Methylcobalamin

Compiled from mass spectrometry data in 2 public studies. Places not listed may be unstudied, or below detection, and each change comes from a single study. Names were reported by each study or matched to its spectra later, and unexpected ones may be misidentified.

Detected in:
- embryo (Danio rerio)  1 study
- BT-474 cells (Homo sapiens)  1 study
- HCC1806 cells (Homo sapiens)  1 study
- MCF7 cells (Homo sapiens)  1 study
- MDA-MB-468 cells (Homo sapiens)  1 study
- SUM159PT cells (Homo sapiens)  1 study
- brain (Mus musculus)  1 study
- heart (Mus musculus)  1 study
- liver (Mus musculus)  1 study
- whole tadpole (Xenopus tropicalis)  1 study